SLC25A39 (Mitochondrial glutathione transporter SLC25A39), Homo sapiens

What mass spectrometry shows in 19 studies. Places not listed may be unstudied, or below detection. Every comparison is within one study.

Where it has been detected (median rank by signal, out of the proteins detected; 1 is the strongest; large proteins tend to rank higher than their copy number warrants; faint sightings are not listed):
germinal vesicle oocytes  rank 2700 of 6000 (1 study)
HepG2 cells  rank 4200 of 8200 (1 study)
OV231 cells  rank 4100 of 7200 (1 study)
A549 cells  rank 4400 of 7900 (1 study)
PEO1 cells  rank 4200 of 6300 (1 study)
CD4+ T cells  rank 5100 of 7700 (1 study)
D283 Med cells  rank 6300 of 9600 (1 study)

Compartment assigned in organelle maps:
mitochondrion  NCI-H1568 cells, NCI-H1975 cells

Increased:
doxycycline-induced AFG3L2 E408Q vs uninduced (DMSO) — human HEK cells with inducible His-tagged AFG3L2 — 2.9× (n=5)
doxycycline-induced SPG7 E409Q vs uninduced (DMSO) — human HEK cells with inducible His-tagged SPG7 — 1.9× (n=5)
hydrogen peroxide (2 h, lysed 24 h later) vs untreated — proliferative early-passage human IMR90 lung fibroblasts — 1.8× (n=3)
day 1 vs day 0 of neuronal differentiation — H9 human embryonic stem cells differentiating into induced neurons by NGN2 induction — 2.5× (n=2)
day 2 vs day 0 of neuronal differentiation — H9 human embryonic stem cells differentiating into induced neurons by NGN2 induction — 1.7× (n=2)
erdafitinib-resistant vs parental — human JMSU1 bladder cancer cells — 1.5× (n=3)
tamoxifen-resistant (TAMR) cells with 4-hydroxytamoxifen vs parental cells in normal medium — human MCF7 breast cancer cells — 2.3× (n=3)
differentiation for 10 days vs undifferentiated, wild type — human SH-SY5Y neuroblastoma cells — quantified only in WT differentiated 10 (n=3)

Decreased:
CB039 (24 h) vs DMSO — human HCT-116 colon cancer cells — 1.6× (n=4)
DMAG-17 (3 days) vs untreated — proliferative early-passage human IMR90 lung fibroblasts — quantified only in untreated (n=3)
day 4 vs day 0 of neuronal differentiation — H9 human embryonic stem cells differentiating into induced neurons by NGN2 induction — 2× (n=2)
day 6 vs day 0 of neuronal differentiation — H9 human embryonic stem cells differentiating into induced neurons by NGN2 induction — 2.1× (n=2)
day 8 vs day 0 of neuronal differentiation — H9 human embryonic stem cells differentiating into induced neurons by NGN2 induction — 1.7× (n=2)
day 10 vs day 0 of neuronal differentiation — H9 human embryonic stem cells differentiating into induced neurons by NGN2 induction — 2× (n=2)
day 12 vs day 0 of neuronal differentiation — H9 human embryonic stem cells differentiating into induced neurons by NGN2 induction — 2.5× (n=2)
STARD7 shRNA knockdown vs control shRNA — human MCF7 breast cancer cells — quantified only in control (n=3)
wheldone (1 µM, 24 h) vs DMSO — human OV231 ovarian cancer cells — 1.6× (n=3)
wheldone (1 µM, 24 h) vs DMSO — human OV81.2 ovarian cancer cells — 2.3× (n=3)
compound T (48 h) vs DMSO — human PC3 cells — quantified only in PC3 DMSO (n=3)
acidic pH 6.4 vs pH 7.4, both in hypoxia — human SW1222 colorectal cancer cells — 4.6× (n=3)

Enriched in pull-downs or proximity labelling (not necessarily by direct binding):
E273T envelope pull-down vs control pull-down — anti-FLAG pull-downs from human HaCaT keratinocytes expressing FLAG-tagged dengue virus envelope protein — quantified only in HaCaT E273T (n=3)
AFG3L2 E408Q-His pull-down vs cells without His-tagged bait — anti-His pull-downs from human HEK293T Flp-In T-REx cells after DSP cross-linking and digitonin lysis — quantified only in AFG3L2 E408Q bait (n=4)